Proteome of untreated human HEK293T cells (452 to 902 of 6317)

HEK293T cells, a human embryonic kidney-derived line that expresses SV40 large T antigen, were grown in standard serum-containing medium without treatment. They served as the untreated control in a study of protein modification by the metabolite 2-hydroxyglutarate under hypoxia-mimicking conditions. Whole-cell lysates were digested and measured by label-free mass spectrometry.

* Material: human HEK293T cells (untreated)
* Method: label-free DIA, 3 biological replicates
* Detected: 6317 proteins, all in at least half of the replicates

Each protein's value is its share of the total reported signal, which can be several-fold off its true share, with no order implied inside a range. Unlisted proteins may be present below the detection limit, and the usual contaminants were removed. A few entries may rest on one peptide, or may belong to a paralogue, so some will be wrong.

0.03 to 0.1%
gene,accession,name
ACOT7,O00154,Cytosolic acyl coenzyme A thioester hydrolase
ACTR1A,P61163,Alpha-centractin
AIMP2,Q13155,Aminoacyl tRNA synthase complex-interacting multifunctional protein 2
AIP,O00170,AH receptor-interacting protein
ALDH7A1,P49419,Alpha-aminoadipic semialdehyde dehydrogenase
ATP6V0D1,P61421,V-type proton ATPase subunit d 1
BRIX1,Q8TDN6,Ribosome biogenesis protein BRX1 homolog
C1QBP,Q07021,"Complement component 1 Q subcomponent-binding protein, mitochondrial"
CALU,O43852,Calumenin
CAND1,Q86VP6,Cullin-associated NEDD8-dissociated protein 1
CAP1,Q01518,Adenylyl cyclase-associated protein 1
CAPZA1,P52907,F-actin-capping protein subunit alpha-1
CDK1,P06493,Cyclin-dependent kinase 1
CDKN2A,P42771,Cyclin-dependent kinase inhibitor 2A
COPB2,P35606,Coatomer subunit beta'
CPNE3,O75131,Copine-3
CYC1,P08574,"Cytochrome c1, heme protein, mitochondrial"
DDX17,Q92841,Probable ATP-dependent RNA helicase DDX17
DDX27,Q96GQ7,Probable ATP-dependent RNA helicase DDX27
DDX46,Q7L014,Probable ATP-dependent RNA helicase DDX46
DHFR,P00374,Dihydrofolate reductase
DPM1,O60762,Dolichol-phosphate mannosyltransferase subunit 1
DPYSL2,A0A1C7CYX9,Dihydropyrimidinase-related protein 2
DRG1,Q9Y295,Developmentally-regulated GTP-binding protein 1
DYNC1H1,Q14204,Cytoplasmic dynein 1 heavy chain 1
EDF1,O60869,Endothelial differentiation-related factor 1
EEF1E1,O43324,Eukaryotic translation elongation factor 1 epsilon-1
EIF1,P41567,Eukaryotic translation initiation factor 1
EIF1AX,P47813,"Eukaryotic translation initiation factor 1A, X-chromosomal"
EIF3K,Q9UBQ5,Eukaryotic translation initiation factor 3 subunit K
ELAVL1,Q15717,ELAV-like protein 1
ETF1,P62495,Eukaryotic peptide chain release factor subunit 1
FARSB,Q9NSD9,Phenylalanine--tRNA ligase beta subunit
FCRLB,Q6BAA4,Fc receptor-like B
FLNB,O75369,Filamin-B
FXR1,P51114,RNA-binding protein FXR1
G6PD,P11413,Glucose-6-phosphate 1-dehydrogenase
GIGYF2,Q6Y7W6,GRB10-interacting GYF protein 2
GLUD1,P00367,"Glutamate dehydrogenase 1, mitochondrial"
GNL3,Q9BVP2,Guanine nucleotide-binding protein-like 3
H3-4,Q16695,Histone H3.1t
HADHA,P40939,"Trifunctional enzyme subunit alpha, mitochondrial"
HDLBP,A0A024R4E5,"High density lipoprotein binding protein (Vigilin), isoform CRA_a"
HK1,P19367,Hexokinase-1
HMGB3,O15347,High mobility group protein B3
HNRNPA3,P51991,Heterogeneous nuclear ribonucleoprotein A3
HNRNPH2,P55795,Heterogeneous nuclear ribonucleoprotein H2
HSD17B10,Q99714,3-hydroxyacyl-CoA dehydrogenase type-2
HYOU1,Q9Y4L1,Hypoxia up-regulated protein 1
IPO4,Q8TEX9,Importin-4
KIFBP,Q96EK5,KIF-binding protein
LPCAT1,Q8NF37,Lysophosphatidylcholine acyltransferase 1
LSM3,P62310,U6 snRNA-associated Sm-like protein LSm3
MAPRE1,Q15691,Microtubule-associated protein RP/EB family member 1
MRPS27,Q92552,Small ribosomal subunit protein mS27
MYH10,P35580,Myosin-10
NASP,P49321,Nuclear autoantigenic sperm protein
NAT10,Q9H0A0,RNA cytidine acetyltransferase
NME1,P15531,Nucleoside diphosphate kinase A
OTUB1,Q96FW1,Ubiquitin thioesterase OTUB1
PAFAH1B3,Q15102,Platelet-activating factor acetylhydrolase IB subunit alpha1
PC,P11498,"Pyruvate carboxylase, mitochondrial"
PEBP1,P30086,Phosphatidylethanolamine-binding protein 1
PFDN1,O60925,Prefoldin subunit 1
PFDN2,Q9UHV9,Prefoldin subunit 2
PFDN5,Q99471,Prefoldin subunit 5
PGD,P52209,"6-phosphogluconate dehydrogenase, decarboxylating"
PPIF,P30405,"Peptidyl-prolyl cis-trans isomerase F, mitochondrial"
PPME1,Q9Y570,Protein phosphatase methylesterase 1
PPP2CA,P67775,Serine/threonine-protein phosphatase 2A catalytic subunit alpha isoform
PSMA2,P25787,Proteasome subunit alpha type-2
PSMA7,O14818,Proteasome subunit alpha type-7
PSMD14,O00487,26S proteasome non-ATPase regulatory subunit 14
RANGAP1,P46060,Ran GTPase-activating protein 1
RBM14,Q96PK6,RNA-binding protein 14
RBM39,Q14498,RNA-binding protein 39
RBMX,P38159,"RNA-binding motif protein, X chromosome"
RFC4,P35249,Replication factor C subunit 4
RPN1,P04843,Dolichyl-diphosphooligosaccharide--protein glycosyltransferase subunit 1
RPS24,P62847,Small ribosomal subunit protein eS24
RPS28,P62857,Small ribosomal subunit protein eS28
RPS29,P62273,Small ribosomal subunit protein uS14
S100A11,P31949,Protein S100-A11
SAFB,Q15424,Scaffold attachment factor B1
SDHB,P21912,"Succinate dehydrogenase [ubiquinone] iron-sulfur subunit, mitochondrial"
SEC16B,E9PK14,Protein transport protein sec16
SEPTIN2,Q15019,Septin-2
SEPTIN9,Q9UHD8,Septin-9
SERBP1,Q8NC51,SERPINE1 mRNA-binding protein 1
SFXN1,Q9H9B4,Sideroflexin-1
SLC25A4,P12235,ADP/ATP translocase 1
SMC1A,Q14683,Structural maintenance of chromosomes protein 1A
SRP14,P37108,Signal recognition particle 14 kDa protein
STAU1,O95793,Double-stranded RNA-binding protein Staufen homolog 1
STMN1,P16949,Stathmin
STOML2,Q9UJZ1,"Stomatin-like protein 2, mitochondrial"
SUPT16H,Q9Y5B9,FACT complex subunit SPT16
TCOF1,Q13428,Treacle protein
TMEM33,P57088,Transmembrane protein 33
TRA2A,Q13595,Transformer-2 protein homolog alpha
TUBB6,Q9BUF5,Tubulin beta-6 chain
UBE2M,P61081,NEDD8-conjugating enzyme Ubc12
UBE2V2,Q15819,Ubiquitin-conjugating enzyme E2 variant 2
UCHL1,P09936,Ubiquitin carboxyl-terminal hydrolase isozyme L1
VPS4A,Q9UN37,Vacuolar protein sorting-associated protein 4A
XPO1,O14980,Exportin-1

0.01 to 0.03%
symbol,accession,protein_name
AARS1,P49588,"Alanine--tRNA ligase, cytoplasmic"
AASDHPPT,Q9NRN7,L-aminoadipate-semialdehyde dehydrogenase-phosphopantetheinyl transferase
ABCE1,P61221,ATP-binding cassette sub-family E member 1
ABCF2,Q9UG63,ATP-binding cassette sub-family F member 2
ACADM,P11310,"Medium-chain specific acyl-CoA dehydrogenase, mitochondrial"
ACAT1,P24752,"Acetyl-CoA acetyltransferase, mitochondrial"
ACO2,Q99798,"Aconitate hydratase, mitochondrial"
ACP1,P24666,Low molecular weight phosphotyrosine protein phosphatase
ACTA1,P68133,"Actin, alpha skeletal muscle"
ACTL6A,O96019,Actin-like protein 6A
ACTN4,O43707,Alpha-actinin-4
ACTR2,P61160,Actin-related protein 2
ADSS2,P30520,Adenylosuccinate synthetase isozyme 2
AHNAK,Q09666,Neuroblast differentiation-associated protein AHNAK
AIFM1,O95831,"Apoptosis-inducing factor 1, mitochondrial"
AK3,Q9UIJ7,"GTP:AMP phosphotransferase AK3, mitochondrial"
AK6,Q9Y3D8,Adenylate kinase isoenzyme 6
AKR7A2,O43488,Aflatoxin B1 aldehyde reductase member 2
ALDH2,P05091,"Aldehyde dehydrogenase, mitochondrial"
ALDH9A1,P49189,4-trimethylaminobutyraldehyde dehydrogenase
ANP32B,Q92688,Acidic leucine-rich nuclear phosphoprotein 32 family member B
ANXA5,P08758,Annexin A5
ANXA6,P08133,Annexin A6
AP2B1,P63010,AP-2 complex subunit beta
APEX1,P27695,DNA repair nuclease/redox regulator APEX1
APP,P05067,Amyloid-beta precursor protein
ARPC2,O15144,Actin-related protein 2/3 complex subunit 2
ARPC4,P59998,Actin-related protein 2/3 complex subunit 4
ARPC5,O15511,Actin-related protein 2/3 complex subunit 5
ARPC5L,Q9BPX5,Actin-related protein 2/3 complex subunit 5-like protein
ATP2A2,P16615,Sarcoplasmic/endoplasmic reticulum calcium ATPase 2
ATP5F1E/ATP5F1EP2,P56381,"ATP synthase F(1) complex subunit epsilon, mitochondrial"
ATP5MF-PTCD1,G3V325,ATP5MF-PTCD1 readthrough
ATP5PD,O75947,"ATP synthase peripheral stalk subunit d, mitochondrial"
ATP6V1A,P38606,V-type proton ATPase catalytic subunit A
ATP6V1G1,O75348,V-type proton ATPase subunit G 1
BANF1,O75531,Barrier-to-autointegration factor
BTF3,P20290,Transcription factor BTF3
BYSL,Q13895,Bystin
BZW2,Q9Y6E2,eIF5-mimic protein 1
CAPN1,P07384,Calpain-1 catalytic subunit
CAPN2,P17655,Calpain-2 catalytic subunit
CAPNS1,P04632,Calpain small subunit 1
CARHSP1,Q9Y2V2,Calcium-regulated heat-stable protein 1
CBR1,P16152,Carbonyl reductase [NADPH] 1
CBX3,Q13185,Chromobox protein homolog 3
CCAR2,Q8N163,Cell cycle and apoptosis regulator protein 2
CD44,P16070,CD44 antigen
CDC42,P60953,Cell division control protein 42 homolog
CDC5L,Q99459,Cell division cycle 5-like protein
CDK4,P11802,Cyclin-dependent kinase 4
CDV3,Q9UKY7,Protein CDV3 homolog
CHAF1B,Q13112,Chromatin assembly factor 1 subunit B
CKAP4,Q07065,Cytoskeleton-associated protein 4
CKAP5,Q14008,Cytoskeleton-associated protein 5
CMC2,Q9NRP2,COX assembly mitochondrial protein 2 homolog
CMPK1,P30085,UMP-CMP kinase
CNDP2,Q96KP4,Cytosolic non-specific dipeptidase
CNN3,Q15417,Calponin-3
COPB1,P53618,Coatomer subunit beta
COPG1,Q9Y678,Coatomer subunit gamma-1
COPS3,Q9UNS2,COP9 signalosome complex subunit 3
COPS9,Q8WXC6,COP9 signalosome complex subunit 9
COX5B,P10606,"Cytochrome c oxidase subunit 5B, mitochondrial"
CPSF3,Q9UKF6,Cleavage and polyadenylation specificity factor subunit 3
CSDE1,O75534,Cold shock domain-containing protein E1
CSNK2A1,P68400,Casein kinase II subunit alpha
CSRP1,P21291,Cysteine and glycine-rich protein 1
CTBP1,Q13363,C-terminal-binding protein 1
CTBP2,P56545,C-terminal-binding protein 2
CTPS1,P17812,CTP synthase 1
CTSZ,Q9UBR2,Cathepsin Z
DAD1,P61803,Dolichyl-diphosphooligosaccharide--protein glycosyltransferase subunit DAD1
DARS1,P14868,"Aspartate--tRNA ligase, cytoplasmic"
DARS2,Q6PI48,"Aspartate--tRNA ligase, mitochondrial"
DAZAP1,Q96EP5,DAZ-associated protein 1
DCTN2,Q13561,Dynactin subunit 2
DDAH1,O94760,"N(G),N(G)-dimethylarginine dimethylaminohydrolase 1"
DDX18,Q9NVP1,ATP-dependent RNA helicase DDX18
DDX3Y,O15523,ATP-dependent RNA helicase DDX3Y
DDX42,Q86XP3,ATP-dependent RNA helicase DDX42
DDX47,Q9H0S4,Probable ATP-dependent RNA helicase DDX47
DECR1,Q16698,"2,4-dienoyl-CoA reductase [(3E)-enoyl-CoA-producing], mitochondrial"
DHX15,O43143,ATP-dependent RNA helicase DHX15
DHX30,Q7L2E3,ATP-dependent RNA helicase DHX30
DNAJA3,Q96EY1,"DnaJ homolog subfamily A member 3, mitochondrial"
DNAJC7,Q99615,DnaJ homolog subfamily C member 7
DNM1L,O00429,Dynamin-1-like protein
DNM2,P50570,Dynamin-2
DPY30,Q9C005,Protein dpy-30 homolog
DYNLRB1,Q9NP97,Dynein light chain roadblock-type 1
EBP,Q15125,"3-beta-hydroxysteroid-Delta(8),Delta(7)-isomerase"
ECHS1,P30084,"Enoyl-CoA hydratase, mitochondrial"
ECI1,P42126,"Enoyl-CoA delta isomerase 1, mitochondrial"
EIF2B5,Q13144,Translation initiation factor eIF2B subunit epsilon
EIF2S1,P05198,Eukaryotic translation initiation factor 2 subunit 1
EIF2S2,P20042,Eukaryotic translation initiation factor 2 subunit 2
EIF3C,Q99613,Eukaryotic translation initiation factor 3 subunit C
EIF3E,P60228,Eukaryotic translation initiation factor 3 subunit E
EIF3H,O15372,Eukaryotic translation initiation factor 3 subunit H
EIF3I,Q13347,Eukaryotic translation initiation factor 3 subunit I
EIF3L,Q9Y262,Eukaryotic translation initiation factor 3 subunit L
EIF3M,Q7L2H7,Eukaryotic translation initiation factor 3 subunit M
EIF4G1,Q04637,Eukaryotic translation initiation factor 4 gamma 1
EIF4G2,P78344,Eukaryotic translation initiation factor 4 gamma 2
EPPK1,P58107,Epiplakin
EWSR1,Q01844,RNA-binding protein EWS
FARSA,Q9Y285,Phenylalanine--tRNA ligase alpha subunit
FBL,P22087,rRNA 2'-O-methyltransferase fibrillarin
FEN1,P39748,Flap endonuclease 1
FKBP10,Q96AY3,Peptidyl-prolyl cis-trans isomerase FKBP10
FKBP2,P26885,Peptidyl-prolyl cis-trans isomerase FKBP2
FLII,Q13045,Protein flightless-1 homolog
FUBP1,Q96AE4,Far upstream element-binding protein 1
FUBP3,Q96I24,Far upstream element-binding protein 3
GARS1,P41250,Glycine--tRNA ligase
GCN1,Q92616,Stalled ribosome sensor GCN1
GCSH,P23434,"Glycine cleavage system H protein, mitochondrial"
GDI1,P31150,Rab GDP dissociation inhibitor alpha
GFM1,Q96RP9,"Elongation factor G, mitochondrial"
GLMN,Q92990,Glomulin
GMPS,P49915,GMP synthase [glutamine-hydrolyzing]
GNA11,P29992,Guanine nucleotide-binding protein subunit alpha-11
GNB1,P62873,Guanine nucleotide-binding protein G(I)/G(S)/G(T) subunit beta-1
GNS,P15586,N-acetylglucosamine-6-sulfatase
GOT1,P17174,"Aspartate aminotransferase, cytoplasmic"
GSR,P00390,"Glutathione reductase, mitochondrial"
H1-10,Q92522,Histone H1.10
H2AC21,Q8IUE6,Histone H2A type 2-B
HARS1,P12081,"Histidine--tRNA ligase, cytoplasmic"
HAT1,O14929,Histone acetyltransferase type B catalytic subunit
HDAC2,Q92769,Histone deacetylase 2
HMGA1,P17096,High mobility group protein HMG-I/HMG-Y
HMGCS1,Q01581,"Hydroxymethylglutaryl-CoA synthase, cytoplasmic"
HNRNPA0,Q13151,Heterogeneous nuclear ribonucleoprotein A0
HNRNPUL1,Q9BUJ2,Heterogeneous nuclear ribonucleoprotein U-like protein 1
HOXC12,P31275,Homeobox protein Hox-C12
HSD17B12,Q53GQ0,Very-long-chain 3-oxoacyl-CoA reductase
HSD17B4,P51659,Peroxisomal multifunctional enzyme type 2
HSDL2,Q6YN16,Hydroxysteroid dehydrogenase-like protein 2
HSPA4L,O95757,Heat shock 70 kDa protein 4L
IDH1,O75874,Isocitrate dehydrogenase [NADP] cytoplasmic
IDH3A,P50213,"Isocitrate dehydrogenase [NAD] subunit alpha, mitochondrial"
IDH3B,O43837,"Isocitrate dehydrogenase [NAD] subunit beta, mitochondrial"
IGF2BP1,Q9NZI8,Insulin-like growth factor 2 mRNA-binding protein 1
IGF2BP2,Q9Y6M1,Insulin-like growth factor 2 mRNA-binding protein 2
IPO7,O95373,Importin-7
IQGAP1,P46940,Ras GTPase-activating-like protein IQGAP1
JPT1,Q9UK76,Jupiter microtubule associated homolog 1
KARS1,Q15046,Lysine--tRNA ligase
KCTD12,Q96CX2,BTB/POZ domain-containing protein KCTD12
KHDRBS1,Q07666,"KH domain-containing, RNA-binding, signal transduction-associated protein 1"
KIF5C,O60282,Kinesin heavy chain isoform 5C
KPNA6,O60684,Importin subunit alpha-7
LAMP1,P11279,Lysosome-associated membrane glycoprotein 1
LAP3,P28838,Cytosol aminopeptidase
LARP1,Q6PKG0,La-related protein 1
LARS1,Q9P2J5,"Leucine--tRNA ligase, cytoplasmic"
LMNB1,P20700,Lamin-B1
LRRC40,Q9H9A6,Leucine-rich repeat-containing protein 40
LRRC47,Q8N1G4,Leucine-rich repeat-containing protein 47
LSM4,Q9Y4Z0,U6 snRNA-associated Sm-like protein LSm4
LUC7L2,Q9Y383,Putative RNA-binding protein Luc7-like 2
LYPLA1,O75608,Acyl-protein thioesterase 1
MAGOH,P61326,Protein mago nashi homolog
MAPK1IP1L,Q8NDC0,MAPK-interacting and spindle-stabilizing protein-like
MARS1,P56192,"Methionine--tRNA ligase, cytoplasmic"
MAT2B,Q9NZL9,Methionine adenosyltransferase 2 subunit beta
MCCC2,Q9HCC0,"Methylcrotonoyl-CoA carboxylase beta chain, mitochondrial"
MCTS1,Q9ULC4,Malignant T-cell-amplified sequence 1
ME2,P23368,"NAD-dependent malic enzyme, mitochondrial"
MMS19,Q96T76,MMS19 nucleotide excision repair protein homolog
MPI,H3BMZ9,Mannose-6-phosphate isomerase
MRPL13,Q9BYD1,Large ribosomal subunit protein uL13m
MRPL18,Q9H0U6,Large ribosomal subunit protein uL18m
MRPL23,Q16540,Large ribosomal subunit protein uL23m
MRPL45,Q9BRJ2,Large ribosomal subunit protein mL45
MRPL53,Q96EL3,Large ribosomal subunit protein mL53
MSH6,P52701,DNA mismatch repair protein Msh6
MSN,P26038,Moesin
MT-ATP8,P03928,ATP synthase F(0) complex subunit 8
MT-CO2,P00403,Cytochrome c oxidase subunit 2
MTA2,O94776,Metastasis-associated protein MTA2
MTREX,P42285,Exosome RNA helicase MTR4
MYBBP1A,Q9BQG0,Myb-binding protein 1A
MYG1,Q9HB07,MYG1 exonuclease
MYH11,P35749,Myosin-11
NAA15,Q9BXJ9,"N-alpha-acetyltransferase 15, NatA auxiliary subunit"
NAMPT,P43490,Nicotinamide phosphoribosyltransferase
NANS,Q9NR45,N-acetylneuraminate-9-phosphate synthase
NAP1L4,Q99733,Nucleosome assembly protein 1-like 4
NCLN,Q969V3,BOS complex subunit NCLN
NDUFAF3,Q9BU61,NADH dehydrogenase [ubiquinone] 1 alpha subcomplex assembly factor 3
NDUFB4,O95168,NADH dehydrogenase [ubiquinone] 1 beta subcomplex subunit 4
NIFK,Q9BYG3,MKI67 FHA domain-interacting nucleolar phosphoprotein
NIPSNAP1,Q9BPW8,Protein NipSnap homolog 1
NIT2,Q9NQR4,Omega-amidase NIT2
NMT1,P30419,Glycylpeptide N-tetradecanoyltransferase 1
NNT,Q13423,"NAD(P) transhydrogenase, mitochondrial"
NOLC1,Q14978,Nucleolar and coiled-body phosphoprotein 1
NOP58,Q9Y2X3,Nucleolar protein 58
NPEPPS,P55786,Puromycin-sensitive aminopeptidase
NRAS,P01111,GTPase NRas
NRDC,O43847,Nardilysin
NSA2,O95478,Ribosome biogenesis protein NSA2 homolog
NSF,P46459,Vesicle-fusing ATPase
NUDC,Q9Y266,Nuclear migration protein nudC
NUP155,O75694,Nuclear pore complex protein Nup155
NUP210,Q8TEM1,Nuclear pore membrane glycoprotein 210
PACSIN2,Q9UNF0,Protein kinase C and casein kinase substrate in neurons protein 2
PBDC1,Q9BVG4,Protein PBDC1
PDCD6IP,Q8WUM4,Programmed cell death 6-interacting protein
PDHB,P11177,"Pyruvate dehydrogenase E1 component subunit beta, mitochondrial"
PFDN6,O15212,Prefoldin subunit 6
PFKL,P17858,"ATP-dependent 6-phosphofructokinase, liver type"
PGAM5,Q96HS1,"Serine/threonine-protein phosphatase PGAM5, mitochondrial"
PIN4,Q9Y237,Peptidyl-prolyl cis-trans isomerase NIMA-interacting 4
PMPCB,O75439,Mitochondrial-processing peptidase subunit beta
PMS2,P54278,Mismatch repair endonuclease PMS2
PNP,P00491,Purine nucleoside phosphorylase
POLD1,P28340,DNA polymerase delta catalytic subunit
PPAT,Q06203,Amidophosphoribosyltransferase
PPIC,P45877,Peptidyl-prolyl cis-trans isomerase C
PPP1CB,P62140,Serine/threonine-protein phosphatase PP1-beta catalytic subunit
PPP1CC,P36873,Serine/threonine-protein phosphatase PP1-gamma catalytic subunit
PQBP1,O60828,Polyglutamine-binding protein 1
PRPF8,Q6P2Q9,Pre-mRNA-processing-splicing factor 8
PSMA4,P25789,Proteasome subunit alpha type-4
PSMB2,P49721,Proteasome subunit beta type-2
PSMB3,P49720,Proteasome subunit beta type-3
PSMB5,P28074,Proteasome subunit beta type-5
PSMC1,P62191,26S proteasome regulatory subunit 4
PSMC3,P17980,26S proteasome regulatory subunit 6A
PSMC5,P62195,26S proteasome regulatory subunit 8
PSMC6,P62333,26S proteasome regulatory subunit 10B
PSMD1,Q99460,26S proteasome non-ATPase regulatory subunit 1
PSMD10,O75832,26S proteasome non-ATPase regulatory subunit 10
PSMD3,O43242,26S proteasome non-ATPase regulatory subunit 3
PSMD8,R4GMR5,26S proteasome non-ATPase regulatory subunit 8
PSME1,Q06323,Proteasome activator complex subunit 1
PTMS,P20962,Parathymosin
PTPA,Q15257,Serine/threonine-protein phosphatase 2A activator
PUF60,Q9UHX1,Poly(U)-binding-splicing factor PUF60
PWP1,Q13610,Periodic tryptophan protein 1 homolog
PYCR1,P32322,"Pyrroline-5-carboxylate reductase 1, mitochondrial"
PYGB,P11216,"Glycogen phosphorylase, brain form"
RAB18,Q9NP72,Ras-related protein Rab-18
RAB1B,Q9H0U4,Ras-related protein Rab-1B
RABL6,Q3YEC7,Rab-like protein 6
RAC3,P60763,Ras-related C3 botulinum toxin substrate 3
RAP1B,P61224,Ras-related protein Rap-1b
RBBP7,Q16576,Histone-binding protein RBBP7
RBM4,Q9BWF3,RNA-binding protein 4
RCN1,Q15293,Reticulocalbin-1
RECQL,P46063,ATP-dependent DNA helicase Q1
RHOT2,Q8IXI1,Mitochondrial Rho GTPase 2
RNH1,P13489,Ribonuclease inhibitor
RNPEPL1,Q9HAU8,Aminopeptidase RNPEPL1
RPA1,P27694,Replication protein A 70 kDa DNA-binding subunit
RPA2,P15927,Replication protein A 32 kDa subunit
RPL35,P42766,Large ribosomal subunit protein uL29
RPL37A,P61513,Large ribosomal subunit protein eL43
RPL39/RPL39P5,P62891,Large ribosomal subunit protein eL39
RPL9,P32969,Large ribosomal subunit protein uL6
RPN2,P04844,Dolichyl-diphosphooligosaccharide--protein glycosyltransferase subunit 2
RPS27A,P62979,Ubiquitin-ribosomal protein eS31 fusion protein
RTCB,Q9Y3I0,RNA-splicing ligase RtcB homolog
RTN4,Q9NQC3,Reticulon-4
SAR1B,Q9Y6B6,Small COPII coat GTPase SAR1B
SBDS,Q9Y3A5,Ribosome maturation protein SBDS
SCLY,Q96I15,Selenocysteine lyase
SEC11A,P67812,Signal peptidase complex catalytic subunit SEC11A
SEC23B,Q15437,Protein transport protein Sec23B
SET,Q01105,Protein SET
SF1,Q15637,Splicing factor 1
SF3A1,Q15459,Splicing factor 3A subunit 1
SF3A3,Q12874,Splicing factor 3A subunit 3
SF3B1,O75533,Splicing factor 3B subunit 1
SGTA,O43765,Small glutamine-rich tetratricopeptide repeat-containing protein alpha
SLC25A13,Q9UJS0,"Electrogenic aspartate/glutamate antiporter SLC25A13, mitochondrial"
SLC25A24,Q6NUK1,Mitochondrial adenyl nucleotide antiporter SLC25A24
SLC27A4,Q6P1M0,Long-chain fatty acid transport protein 4
SMC3,Q9UQE7,Structural maintenance of chromosomes protein 3
SMCHD1,A6NHR9,Structural maintenance of chromosomes flexible hinge domain-containing protein 1
SMS,P52788,Spermine synthase
SNRNP40,Q96DI7,U5 small nuclear ribonucleoprotein 40 kDa protein
SNRNP70,P08621,U1 small nuclear ribonucleoprotein 70 kDa
SNX2,O60749,Sorting nexin-2
SNX5,Q9Y5X3,Sorting nexin-5
SOD1,P00441,Superoxide dismutase [Cu-Zn]
SON,P18583,Protein SON
SRSF10,O75494,Serine/arginine-rich splicing factor 10
SRSF11,Q05519,Serine/arginine-rich splicing factor 11
SSB,P05455,Lupus La protein
SSR4,P51571,Translocon-associated protein subunit delta
ST13,P50502,Hsc70-interacting protein
STUB1,Q9UNE7,E3 ubiquitin-protein ligase CHIP
SUMO1,P63165,Small ubiquitin-related modifier 1
SUPT4H1,P63272,Transcription elongation factor SPT4
SURF4,O15260,Surfeit locus protein 4
TARS1,P26639,"Threonine--tRNA ligase 1, cytoplasmic"
THOC3,Q96J01,THO complex subunit 3
TIMM8A,O60220,Mitochondrial import inner membrane translocase subunit Tim8 A
TLN1,Q9Y490,Talin-1
TMED10,P49755,Transmembrane emp24 domain-containing protein 10
TMSB15A/TMSB15B,P0CG34,Thymosin beta-15A
TNPO1,Q92973,Transportin-1
TOP1,P11387,DNA topoisomerase 1
TOP2A,P11388,DNA topoisomerase 2-alpha
TOP2B,Q02880,DNA topoisomerase 2-beta
TPD52L2,O43399,Tumor protein D54
TPP1,O14773,Tripeptidyl-peptidase 1
TPR,P12270,Nucleoprotein TPR
TTC1,Q99614,Tetratricopeptide repeat protein 1
TUBB2B,Q9BVA1,Tubulin beta-2B chain
TUBG1,P23258,Tubulin gamma-1 chain
TUFM,P49411,"Elongation factor Tu, mitochondrial"
TXNDC17,Q9BRA2,Thioredoxin domain-containing protein 17
TXNRD1,Q16881,"Thioredoxin reductase 1, cytoplasmic"
UBA2,Q9UBT2,SUMO-activating enzyme subunit 2
UBA52,P62987,Ubiquitin-ribosomal protein eL40 fusion protein
UBE2D3/UBE2D2,P61077,Ubiquitin-conjugating enzyme E2 D3
UBE2N,P61088,Ubiquitin-conjugating enzyme E2 N
UBE2V1,Q13404,Ubiquitin-conjugating enzyme E2 variant 1
UBR4,Q5T4S7,E3 ubiquitin-protein ligase UBR4
UBTF,P17480,Nucleolar transcription factor 1
UFC1,Q9Y3C8,Ubiquitin-fold modifier-conjugating enzyme 1
UFD1,Q92890,Ubiquitin recognition factor in ER-associated degradation protein 1
UQCRC2,P22695,"Cytochrome b-c1 complex subunit 2, mitochondrial"
UQCRFS1,P47985,"Cytochrome b-c1 complex subunit Rieske, mitochondrial"
USP7,Q93009,Ubiquitin carboxyl-terminal hydrolase 7
USP9X,Q93008,Ubiquitin carboxyl-terminal hydrolase 9X
VBP1,P61758,Prefoldin subunit 3
VDAC3,Q9Y277,Non-selective voltage-gated ion channel VDAC3
VPS26A,O75436,Vacuolar protein sorting-associated protein 26A
VPS35,Q96QK1,Vacuolar protein sorting-associated protein 35
WARS1,P23381,"Tryptophan--tRNA ligase, cytoplasmic"
WDR36,Q8NI36,WD repeat-containing protein 36
WDR5,P61964,WD repeat-containing protein 5
WDR77,Q9BQA1,Methylosome protein WDR77
XRN2,Q9H0D6,5'-3' exoribonuclease 2
YARS1,P54577,"Tyrosine--tRNA ligase, cytoplasmic"
YWHAG,P61981,14-3-3 protein gamma
ZNF706,Q9Y5V0,Zinc finger protein 706
ZYX,Q15942,Zyxin